Title: V-type proton ATPase subunit C 2 (Atp6v1c2) in Rattus norvegicus

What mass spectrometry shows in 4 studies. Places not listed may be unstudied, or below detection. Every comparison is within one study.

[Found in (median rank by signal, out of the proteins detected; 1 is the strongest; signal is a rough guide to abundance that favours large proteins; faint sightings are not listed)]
* kidney [#1900 of 7300 (3 studies, 1400 to 2400)]
* kidney tubules [#2300 of 5900 (1 study)]
* glomerulus [#3700 of 6200 (1 study)]

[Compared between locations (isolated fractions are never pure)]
* tubules vs glomeruli, after ex vivo perifusion, in Rattus norvegicus: 3.8× higher (n=3)